## GPATCH1 G-patch domain containing 1 in Chlorocebus sabaeus [A0A0D9QXF1]

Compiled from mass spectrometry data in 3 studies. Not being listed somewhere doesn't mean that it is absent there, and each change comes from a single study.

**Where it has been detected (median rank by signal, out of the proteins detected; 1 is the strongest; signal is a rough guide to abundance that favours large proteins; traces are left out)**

  Vero E6 cells (Chlorocebus sabaeus with Severe acute respiratory syndrome coronavirus 2)  rank 3000 of 6100 (1 study)
  Vero E6 cells  rank 2900 of 5100 (2 studies, 2800 to 2900)
  COS-7 cells  rank 4500 of 7900 (1 study)